## Putative beta-barrel assembly-enhancing protease (PA1005) in Pseudomonas aeruginosa [Q9I4W8]

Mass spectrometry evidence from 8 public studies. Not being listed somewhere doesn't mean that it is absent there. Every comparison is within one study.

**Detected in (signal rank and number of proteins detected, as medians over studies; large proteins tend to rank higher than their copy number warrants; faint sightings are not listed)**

  cultured cells (Pseudomonas aeruginosa with Pseudomonas phage WCHPA-P1) — #900 of 3400 (1 study)
  intracellular in epithelial cells (Pseudomonas aeruginosa with Homo sapiens) — #1400 of 4200 (1 study)
  cultured cells (Pseudomonas aeruginosa with Pseudomonas phage phiKZ) — #1300 of 3300 (1 study)
  cultured cells — #1200 of 3300 (7 studies, 700 to 1600)

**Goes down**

  aztreonam (4 h) vs untreated 4 h control — Pseudomonas aeruginosa clinical isolate LESB58 grown in cation-adjusted Mueller-Hinton broth — 5.4x (n=4)
  carbenicillin (4 h) vs untreated 4 h control — Pseudomonas aeruginosa clinical isolate LESB58 grown in cation-adjusted Mueller-Hinton broth — 5.5x (n=4)
  piperacillin (4 h) vs untreated 4 h control — Pseudomonas aeruginosa clinical isolate LESB58 grown in cation-adjusted Mueller-Hinton broth — 5.8x (n=4)